== Human KM-12 colorectal cancer cells after 2 h of the PROTAC JWJ-378 versus DMSO ==

KM-12 colorectal cancer cells depend on a TPM3–NTRK1 fusion kinase. JWJ-378 is a newly developed PROTAC, a molecule that recruits an E3 ubiquitin ligase to a target protein and so triggers its proteasomal degradation. It was tested here alongside a published TRK degrader, and whole-cell lysates after 100 nM for 2 hours were compared with DMSO-treated cells.

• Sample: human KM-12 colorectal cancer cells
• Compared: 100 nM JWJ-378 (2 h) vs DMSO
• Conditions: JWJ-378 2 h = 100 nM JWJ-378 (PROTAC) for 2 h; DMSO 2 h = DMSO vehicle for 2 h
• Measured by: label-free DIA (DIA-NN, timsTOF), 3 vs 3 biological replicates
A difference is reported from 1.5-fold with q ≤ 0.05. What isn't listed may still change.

Of 6708 proteins tested, 2 were higher and 3 lower in “JWJ-378 2 h” than in “DMSO 2 h”.

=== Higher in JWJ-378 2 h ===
Symbol,Accession,Protein name,Fold
SOD1,P00441,Superoxide dismutase [Cu-Zn],2.2x
PKLR,P30613,Pyruvate kinase PKLR,2.2x

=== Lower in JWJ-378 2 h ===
Gene,Protein id,Protein,Fold
MAP1LC3B2/MAP1LC3B,A6NCE7,Microtubule-associated protein 1 light chain 3 beta 2,4.5x
NTRK1,P04629,High affinity nerve growth factor receptor,3x
JUND,P17535,Transcription factor JunD,1.6x

NTRK1 drops threefold, consistent with degradation of the TRK fusion kinase. The autophagy protein MAP1LC3B and the AP-1 factor JUND are also lower, while otherwise the proteome changes very little at this early time point.